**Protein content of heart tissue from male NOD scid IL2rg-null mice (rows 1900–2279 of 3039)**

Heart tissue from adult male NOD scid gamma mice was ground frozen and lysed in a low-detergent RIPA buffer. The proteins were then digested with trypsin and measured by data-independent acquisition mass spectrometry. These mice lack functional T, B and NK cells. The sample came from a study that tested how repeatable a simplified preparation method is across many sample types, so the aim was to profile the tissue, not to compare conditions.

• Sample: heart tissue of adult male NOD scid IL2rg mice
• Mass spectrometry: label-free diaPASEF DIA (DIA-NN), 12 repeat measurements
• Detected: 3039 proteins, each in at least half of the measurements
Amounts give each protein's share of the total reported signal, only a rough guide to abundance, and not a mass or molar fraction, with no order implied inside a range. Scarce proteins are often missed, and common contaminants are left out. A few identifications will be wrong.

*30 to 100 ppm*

| Gene | Protein |
| --- | --- |
| Aak1 | AP2-associated protein kinase 1 |
| Acly | ATP-citrate synthase |
| Acsf3 | Malonate--CoA ligase ACSF3, mitochondrial |
| Adprh | ADP-ribosylhydrolase ARH1 |
| Agps | Alkyldihydroxyacetonephosphate synthase, peroxisomal |
| Agt | Angiotensinogen |
| Aldh1l2 | Mitochondrial 10-formyltetrahydrofolate dehydrogenase |
| Ank3 | Ankyrin-3 |
| Ankrd1 | Ankyrin repeat domain-containing protein 1 |
| Ankrd17 | Ankyrin repeat domain-containing protein 17 |
| Anp32e | Acidic leucine-rich nuclear phosphoprotein 32 family member E |
| Anpep | Aminopeptidase N |
| Ap1m1 | AP-1 complex subunit mu-1 |
| Apex1 | DNA repair nuclease/redox regulator APEX1 |
| Apoc4 | Apolipoprotein C-IV |
| Apod | Apolipoprotein D |
| Aprt | Adenine phosphoribosyltransferase |
| Arfip1 | Arfaptin-1 |
| Arhgef12 | Rho guanine nucleotide exchange factor 12 |
| Armt1 | Damage-control phosphatase ARMT1 |
| Atl2 | Atlastin-2 |
| Atxn2 | Ataxin-2 |
| Bnip3 | BCL2/adenovirus E1B 19 kDa protein-interacting protein 3 |
| Bst2 | Bone marrow stromal antigen 2 |
| C4bpa | C4b-binding protein |
| Cacybp | Calcyclin-binding protein |
| Camk2a | Calcium/calmodulin-dependent protein kinase type II subunit alpha |
| Capza1 | F-actin-capping protein subunit alpha-1 |
| Carnmt1 | Carnosine N-methyltransferase |
| Ccdc47 | PAT complex subunit CCDC47 |
| Cdk5 | Cyclin-dependent kinase 5 |
| Celf2 | CUGBP Elav-like family member 2 |
| Chchd1 | Small ribosomal subunit protein mS37 |
| Chordc1 | Cysteine and histidine-rich domain-containing protein 1 |
| Ciapin1 | Anamorsin |
| Cisd3 | CDGSH iron-sulfur domain-containing protein 3, mitochondrial |
| Ckap5 | Cytoskeleton-associated protein 5 |
| Clasp2 | CLIP-associating protein 2 |
| Clptm1 | Putative lipid scramblase CLPTM1 |
| Col18a1 | Collagen alpha-1(XVIII) chain |
| Coq4 | Ubiquinone biosynthesis protein COQ4 homolog, mitochondrial |
| Cox15 | Heme A synthase COX15 |
| Ctnna3 | Catenin alpha-3 |
| Ctsh | Pro-cathepsin H |
| Cyfip1 | Cytoplasmic FMR1-interacting protein 1 |
| Cyp4b1 | Cytochrome P450 4B1 |
| Dazap1 | DAZ-associated protein 1 |
| Dcun1d1 | DCN1-like protein 1 |
| Dek | Protein DEK |
| Dffa | DNA fragmentation factor subunit alpha |
| Dnajc28 | DnaJ homolog subfamily C member 28 |
| Dnajc5 | DnaJ homolog subfamily C member 5 |
| Drg2 | Developmentally-regulated GTP-binding protein 2 |
| Dsg2 | Desmoglein-2 |
| Dst | Dystonin |
| Dtd1 | D-aminoacyl-tRNA deacylase 1 |
| Dync1li2 | Cytoplasmic dynein 1 light intermediate chain 2 |
| Dynll1 | Dynein light chain 1, cytoplasmic |
| Edf1 | Endothelial differentiation-related factor 1 |
| Eef1e1 | Eukaryotic translation elongation factor 1 epsilon-1 |
| Efemp1 | EGF-containing fibulin-like extracellular matrix protein 1 |
| Efr3a | Protein EFR3 homolog A |
| Egln1 | Egl nine homolog 1 |
| Ehbp1l1 | EH domain-binding protein 1-like protein 1 |
| Eif2a | Eukaryotic translation initiation factor 2A |
| Eif6 | Eukaryotic translation initiation factor 6 |
| Emc1 | ER membrane protein complex subunit 1 |
| Eng | Endoglin |
| Entpd2 | Ectonucleoside triphosphate diphosphohydrolase 2 |
| Ephx1 | Epoxide hydrolase 1 |
| Epn1 | Epsin-1 |
| Eps15l1 | Epidermal growth factor receptor substrate 15-like 1 |
| Erap1 | Endoplasmic reticulum aminopeptidase 1 |
| F12 | Coagulation factor XII |
| Fam234a | Protein FAM234A |
| Fhod3 | FH1/FH2 domain-containing protein 3 |
| Fkbp8 | Peptidyl-prolyl cis-trans isomerase FKBP8 |
| Fn1 | Fibronectin |
| Gaa | Lysosomal alpha-glucosidase |
| Galk2 | N-acetylgalactosamine kinase |
| Gbp6 | Guanylate-binding protein 6 |
| Gca | Grancalcin |
| Gfer | FAD-linked sulfhydryl oxidase ALR |
| Gfus | GDP-L-fucose synthase |
| Glrx2 | Glutaredoxin-2, mitochondrial |
| Gmppb | Mannose-1-phosphate guanylyltransferase catalytic subunit beta |
| Gng2 | Guanine nucleotide-binding protein G(I)/G(S)/G(O) subunit gamma-2 |
| Gnpda1 | Glucosamine-6-phosphate deaminase 1 |
| Gpd2 | Glycerol-3-phosphate dehydrogenase, mitochondrial |
| Gphn | Gephyrin |
| Gpld1 | Phosphatidylinositol-glycan-specific phospholipase D |
| Grsf1 | G-rich sequence factor 1 |
| Gsk3a | Glycogen synthase kinase-3 alpha |
| Gstt1 | Glutathione S-transferase theta-1 |
| Hdhd3 | Haloacid dehalogenase-like hydrolase domain-containing protein 3 |
| Herc4 | Probable E3 ubiquitin-protein ligase HERC4 |
| Hmgn5 | High mobility group nucleosome-binding domain-containing protein 5 |
| Hnrnpf | Heterogeneous nuclear ribonucleoprotein F |
| Hnrnph2 | Heterogeneous nuclear ribonucleoprotein H2 |
| Icam2 | Intercellular adhesion molecule 2 |
| Igf2r | Cation-independent mannose-6-phosphate receptor |
| Igfbp7 | Insulin-like growth factor-binding protein 7 |
| Il1rap | Interleukin-1 receptor accessory protein |
| Ints6l | Integrator complex subunit 6-like |
| Itih1 | Inter-alpha-trypsin inhibitor heavy chain H1 |
| Kank2 | KN motif and ankyrin repeat domain-containing protein 2 |
| Khdrbs1 | KH domain-containing, RNA-binding, signal transduction-associated protein 1 |
| Kpna6 | Importin subunit alpha-7 |
| L3hypdh | Trans-L-3-hydroxyproline dehydratase |
| Lactb | Serine beta-lactamase-like protein LACTB, mitochondrial |
| Lactb2 | Endoribonuclease LACTB2 |
| Lamtor1 | Ragulator complex protein LAMTOR1 |
| Lancl2 | LanC-like protein 2 |
| Lars1 | Leucine--tRNA ligase, cytoplasmic |
| Lbr | Delta(14)-sterol reductase LBR |
| Ldah | Lipid droplet-associated hydrolase |
| Ldhd | Probable D-lactate dehydrogenase, mitochondrial |
| Lmna | Prelamin-A/C |
| Lnpk | Endoplasmic reticulum junction formation protein lunapark |
| Lpcat3 | Lysophospholipid acyltransferase 5 |
| Lrrc10 | Leucine-rich repeat-containing protein 10 |
| Lrrc57 | Leucine-rich repeat-containing protein 57 |
| Lztfl1 | Leucine zipper transcription factor-like protein 1 |
| Magt1 | Dolichyl-diphosphooligosaccharide--protein glycosyltransferase subunit MAGT1 |
| Map1s | Microtubule-associated protein 1S |
| Map2k1 | Dual specificity mitogen-activated protein kinase kinase 1 |
| Mapk8ip3 | C-Jun-amino-terminal kinase-interacting protein 3 |
| Metap1 | Methionine aminopeptidase 1 |
| Mgst1 | Microsomal glutathione S-transferase 1 |
| Mlec | Malectin |
| Mmrn2 | Multimerin-2 |
| Mob1a | MOB kinase activator 1A |
| Mob4 | MOB-like protein phocein |
| Mpp1 | 55 kDa erythrocyte membrane protein |
| Mrc1 | Macrophage mannose receptor 1 |
| Mri1 | Methylthioribose-1-phosphate isomerase |
| Mrpl14 | Large ribosomal subunit protein uL14m |
| Mrpl17 | Large ribosomal subunit protein bL17m |
| Mrpl19 | Large ribosomal subunit protein bL19m |
| Mrpl22 | Large ribosomal subunit protein uL22m |
| Mrpl28 | Large ribosomal subunit protein bL28m |
| Mrpl37 | Large ribosomal subunit protein mL37 |
| Mrpl4 | Large ribosomal subunit protein uL4m |
| Mrpl49 | Large ribosomal subunit protein mL49 |
| Mrpl55 | Large ribosomal subunit protein mL55 |
| Mrps14 | Small ribosomal subunit protein uS14m |
| Mrps15 | Small ribosomal subunit protein uS15m |
| Mrps16 | Small ribosomal subunit protein bS16m |
| Mrps18b | Small ribosomal subunit protein mS40 |
| Mrps2 | Small ribosomal subunit protein uS2m |
| Mtdh | Protein LYRIC |
| Mup2 | Major urinary protein 2 |
| Mycbp | c-Myc-binding protein |
| Myl9 | Myosin regulatory light polypeptide 9 |
| Naa15 | N-alpha-acetyltransferase 15, NatA auxiliary subunit |
| Naalad2 | N-acetylated-alpha-linked acidic dipeptidase 2 |
| Nans | N-acetylneuraminate-9-phosphate synthase |
| Nenf | Neudesin |
| Nid2 | Nidogen-2 |
| Nln | Neurolysin, mitochondrial |
| Nmnat3 | Nicotinamide/nicotinic acid mononucleotide adenylyltransferase 3 |
| Nomo1 | BOS complex subunit NOMO1 |
| Npc2 | NPC intracellular cholesterol transporter 2 |
| Nt5dc3 | 5'-nucleotidase domain-containing protein 3 |
| Nudt12 | NAD-capped RNA hydrolase NUDT12 |
| Nudt9 | ADP-ribose pyrophosphatase, mitochondrial |
| Oma1 | Metalloendopeptidase OMA1, mitochondrial |
| Optn | Optineurin |
| Otud6b | Deubiquitinase OTUD6B |
| Pafah1b2 | Platelet-activating factor acetylhydrolase IB subunit alpha2 |
| Paip1 | Polyadenylate-binding protein-interacting protein 1 |
| Palmd | Palmdelphin |
| Pcnp | PEST proteolytic signal-containing nuclear protein |
| Pcyt1a | Choline-phosphate cytidylyltransferase A |
| Pcyt2 | Ethanolamine-phosphate cytidylyltransferase |
| Pdcd6 | Programmed cell death protein 6 |
| Pin1 | Peptidyl-prolyl cis-trans isomerase NIMA-interacting 1 |
| Pkia | cAMP-dependent protein kinase inhibitor alpha |
| Plaat3 | Phospholipase A and acyltransferase 3 |
| Pm20d2 | Xaa-Arg dipeptidase |
| Podxl | Podocalyxin |
| Ppdpf | Pancreatic progenitor cell differentiation and proliferation factor |
| Ppil1 | Peptidyl-prolyl cis-trans isomerase-like 1 |
| Ppm1f | Protein phosphatase 1F |
| Ppp1cc | Serine/threonine-protein phosphatase PP1-gamma catalytic subunit |
| Ppp1r2 | Protein phosphatase inhibitor 2 |
| Prkab2 | 5'-AMP-activated protein kinase subunit beta-2 |
| Prkg1 | cGMP-dependent protein kinase 1 |
| Prodh | Proline dehydrogenase 1, mitochondrial |
| Prpf19 | Pre-mRNA-processing factor 19 |
| Psmd5 | 26S proteasome non-ATPase regulatory subunit 5 |
| Pter | N-acetyltaurine hydrolase |
| Ptgis | Prostacyclin synthase |
| Ptprm | Receptor-type tyrosine-protein phosphatase mu |
| Ptrhd1 | Putative peptidyl-tRNA hydrolase PTRHD1 |
| Pycr3 | Pyrroline-5-carboxylate reductase 3 |
| Q91V76 | Ester hydrolase C11orf54 homolog |
| Qrsl1 | Glutamyl-tRNA(Gln) amidotransferase subunit A, mitochondrial |
| Rab35 | Ras-related protein Rab-35 |
| Rbp4 | Retinol-binding protein 4 |
| Rbp7 | Retinoid-binding protein 7 |
| Rdh13 | Retinol dehydrogenase 13 |
| Rer1 | Protein RER1 |
| Rheb | GTP-binding protein Rheb |
| Rilp | Rab-interacting lysosomal protein |
| RO60 | RNA-binding protein Ro60 |
| Rock2 | Rho-associated protein kinase 2 |
| Rraga | Ras-related GTP-binding protein A |
| Rragc | Ras-related GTP-binding protein C |
| Ruvbl1 | RuvB-like 1 |
| Ruvbl2 | RuvB-like 2 |
| Scarb2 | Lysosome membrane protein 2 |
| Sdcbp | Syntenin-1 |
| Sec31b | Protein transport protein Sec31B |
| Sec61a1 | Protein transport protein Sec61 subunit alpha isoform 1 |
| Sephs1 | Selenide, water dikinase 1 |
| Septin4 | Septin-4 |
| Septin8 | Septin-8 |
| Septin9 | Septin-9 |
| Sf3b3 | Splicing factor 3B subunit 3 |
| Sfxn3 | Sideroflexin-3 |
| Sirt2 | NAD-dependent protein deacetylase sirtuin-2 |
| Slc25a35 | Solute carrier family 25 member 35 |
| Slc39a7 | Zinc transporter SLC39A7 |
| Smim8 | Small integral membrane protein 8 |
| Smpd2 | Sphingomyelin phosphodiesterase 2 |
| Smyd2 | N-lysine methyltransferase SMYD2 |
| Snd1 | Staphylococcal nuclease domain-containing protein 1 |
| Snf8 | Vacuolar-sorting protein SNF8 |
| Snrpc | U1 small nuclear ribonucleoprotein C |
| Snrpd2 | Small nuclear ribonucleoprotein Sm D2 |
| Snx1 | Sorting nexin-1 |
| Snx5 | Sorting nexin-5 |
| Snx6 | Sorting nexin-6 |
| Spag9 | C-Jun-amino-terminal kinase-interacting protein 4 |
| Sptb | Spectrin beta chain, erythrocytic |
| Srp54 | Signal recognition particle subunit SRP54 |
| Srsf2 | Serine/arginine-rich splicing factor 2 |
| Stard10 | START domain-containing protein 10 |
| Stoml2 | Stomatin-like protein 2, mitochondrial |
| Strn | Striatin |
| Stub1 | E3 ubiquitin-protein ligase CHIP |
| Stx4 | Syntaxin-4 |
| Stx8 | Syntaxin-8 |
| Supt5h | Transcription elongation factor SPT5 |
| Tamm41 | Phosphatidate cytidylyltransferase, mitochondrial |
| Tars2 | Threonine--tRNA ligase, mitochondrial |
| Tars3 | Threonine--tRNA ligase 2, cytoplasmic |
| Tatdn1 | Deoxyribonuclease TATDN1 |
| Tbcc | Tubulin-specific chaperone C |
| Tesc | Calcineurin B homologous protein 3 |
| Thnsl1 | Threonine synthase-like 1 |
| Thtpa | Thiamine-triphosphatase |
| Tiprl | TIP41-like protein |
| Tmed1 | Transmembrane emp24 domain-containing protein 1 |
| Tmem11 | Transmembrane protein 11, mitochondrial |
| Tmem38a | Trimeric intracellular cation channel type A |
| Tmlhe | Trimethyllysine dioxygenase, mitochondrial |
| Tmx3 | Protein disulfide-isomerase TMX3 |
| Triap1 | TP53-regulated inhibitor of apoptosis 1 |
| Tsn | Translin |
| Tstd3 | Thiosulfate sulfurtransferase/rhodanese-like domain-containing protein 3 |
| Ttc19 | Tetratricopeptide repeat protein 19, mitochondrial |
| U2af2 | Splicing factor U2AF 65 kDa subunit |
| Ubac1 | Ubiquitin-associated domain-containing protein 1 |
| Ube3a | Ubiquitin-protein ligase E3A |
| Ubl4a | Ubiquitin-like protein 4A |
| Ubqln4 | Ubiquilin-4 |
| Ufc1 | Ubiquitin-fold modifier-conjugating enzyme 1 |
| Uggt1 | UDP-glucose:glycoprotein glucosyltransferase 1 |
| Uqcc1 | Ubiquinol-cytochrome c reductase complex assembly factor 1 |
| Vps25 | Vacuolar protein-sorting-associated protein 25 |
| Vps26c | Vacuolar protein sorting-associated protein 26C |
| Vta1 | Vacuolar protein sorting-associated protein VTA1 homolog |
| Ybx3 | Y-box-binding protein 3 |
| Yme1l1 | ATP-dependent zinc metalloprotease YME1L1 |
| Zmpste24 | CAAX prenyl protease 1 homolog |

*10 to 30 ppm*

| Gene | Protein |
| --- | --- |
| Abcf1 | ATP-binding cassette sub-family F member 1 |
| Aip | AH receptor-interacting protein |
| Anks1a | Ankyrin repeat and SAM domain-containing protein 1A |
| Ap3d1 | AP-3 complex subunit delta-1 |
| Arf6 | ADP-ribosylation factor 6 |
| Armc10 | Armadillo repeat-containing protein 10 |
| Bax | Apoptosis regulator BAX |
| Cacnb2 | Voltage-dependent L-type calcium channel subunit beta-2 |
| Camk2g | Calcium/calmodulin-dependent protein kinase type II subunit gamma |
| Chchd5 | Coiled-coil-helix-coiled-coil-helix domain-containing protein 5 |
| Coro1c | Coronin-1C |
| Csde1 | Cold shock domain-containing protein E1 |
| Ctnnd1 | Catenin delta-1 |
| Cul4a | Cullin-4A |
| Cyth1 | Cytohesin-1 |
| Ddi2 | Protein DDI1 homolog 2 |
| Ddx17 | Probable ATP-dependent RNA helicase DDX17 |
| Ddx6 | Probable ATP-dependent RNA helicase DDX6 |
| Dnaja1 | DnaJ homolog subfamily A member 1 |
| Drg1 | Developmentally-regulated GTP-binding protein 1 |
| Eif2b5 | Translation initiation factor eIF2B subunit epsilon |
| Eif5b | Eukaryotic translation initiation factor 5B |
| Epdr1 | Mammalian ependymin-related protein 1 |
| Erh | Enhancer of rudimentary homolog |
| Fam114a2 | Protein FAM114A2 |
| Fam174b | Membrane protein FAM174B |
| Fasn | Fatty acid synthase |
| Fdps | Farnesyl pyrophosphate synthase |
| Flot2 | Flotillin-2 |
| Gnai3 | Guanine nucleotide-binding protein G(i) subunit alpha-3 |
| Gpihbp1 | Glycosylphosphatidylinositol-anchored high density lipoprotein-binding protein 1 |
| H1-0 | Histone H1.0 |
| Hnrnpl | Heterogeneous nuclear ribonucleoprotein L |
| Hook3 | Protein Hook homolog 3 |
| Hpcal1 | Hippocalcin-like protein 1 |
| Hspbp1 | Hsp70-binding protein 1 |
| Hsph1 | Heat shock protein 105 kDa |
| Impdh2 | Inosine-5'-monophosphate dehydrogenase 2 |
| Itga1 | Integrin alpha-1 |
| Itgb1bp2 | Integrin beta-1-binding protein 2 |
| Itm2b | Integral membrane protein 2B |
| Kcnj11 | ATP-sensitive inward rectifier potassium channel 11 |
| Kif1c | Kinesin-like protein KIF1C |
| Lamtor2 | Ragulator complex protein LAMTOR2 |
| Lbh | Protein LBH |
| Lhpp | Phospholysine phosphohistidine inorganic pyrophosphate phosphatase |
| Lias | Lipoyl synthase, mitochondrial |
| Lrrc39 | Leucine-rich repeat-containing protein 39 |
| Lrrfip2 | Leucine-rich repeat flightless-interacting protein 2 |
| Map1a | Microtubule-associated protein 1A |
| Mcat | Malonyl-CoA-acyl carrier protein transacylase, mitochondrial |
| Mfn2 | Mitofusin-2 |
| Mrpl24 | Large ribosomal subunit protein uL24m |
| Mrpl27 | Large ribosomal subunit protein bL27m |
| Mrps25 | Small ribosomal subunit protein mS25 |
| Mrps35 | Small ribosomal subunit protein mS35 |
| Mylk | Myosin light chain kinase, smooth muscle |
| Myzap | Myocardial zonula adherens protein |
| Naga | Alpha-N-acetylgalactosaminidase |
| Nif3l1 | NIF3-like protein 1 |
| Nrdc | Nardilysin |
| Pbdc1 | Protein PBDC1 |
| Pdf | Peptide deformylase, mitochondrial |
| Pex14 | Peroxisomal membrane protein PEX14 |
| Pip4k2c | Phosphatidylinositol 5-phosphate 4-kinase type-2 gamma |
| Plec | Plectin |
| Pnpla8 | Calcium-independent phospholipase A2-gamma |
| Ppm1g | Protein phosphatase 1G |
| Ppp1r12a | Protein phosphatase 1 regulatory subunit 12A |
| Ppp1r13l | RelA-associated inhibitor |
| Prmt5 | Protein arginine N-methyltransferase 5 |
| Rab8a | Ras-related protein Rab-8A |
| Rcc1 | Regulator of chromosome condensation |
| Rfk | Riboflavin kinase |
| Rftn1 | Raftlin |
| Rimoc1 | RAB7A-interacting MON1-CCZ1 complex subunit 1 |
| Rnf123 | E3 ubiquitin-protein ligase RNF123 |
| Rpia | Ribose-5-phosphate isomerase |
| RtcA | RNA 3'-terminal phosphate cyclase |
| RTRAF | RNA transcription, translation and transport factor protein |
| Scamp2 | Secretory carrier-associated membrane protein 2 |
| Sec23ip | SEC23-interacting protein |
| Stmn1 | Stathmin |
| Svil | Supervillin |
| Synpo | Synaptopodin |
| Tbrg4 | FAST kinase domain-containing protein 4 |
| Thbd | Thrombomodulin |
| Tm9sf4 | Transmembrane 9 superfamily member 4 |
| Tmem126b | Complex I assembly factor TMEM126B, mitochondrial |
| Tmem160 | Transmembrane protein 160 |
| Tmem177 | Transmembrane protein 177 |
| Tmem186 | Transmembrane protein 186 |
| Tnks1bp1 | 182 kDa tankyrase-1-binding protein |
| Tor1aip1 | Torsin-1A-interacting protein 1 |
| Tpr | Nucleoprotein TPR |
| Trnt1 | CCA tRNA nucleotidyltransferase 1, mitochondrial |
| Twf1 | Twinfilin-1 |
| Txndc5 | Thioredoxin domain-containing protein 5 |
| Ube2v1 | Ubiquitin-conjugating enzyme E2 variant 1 |
| Ubr4 | E3 ubiquitin-protein ligase UBR4 |
| Upf1 | Regulator of nonsense transcripts 1 |
| Vti1b | Vesicle transport through interaction with t-SNAREs homolog 1B |
| Wipi1 | WD repeat domain phosphoinositide-interacting protein 1 |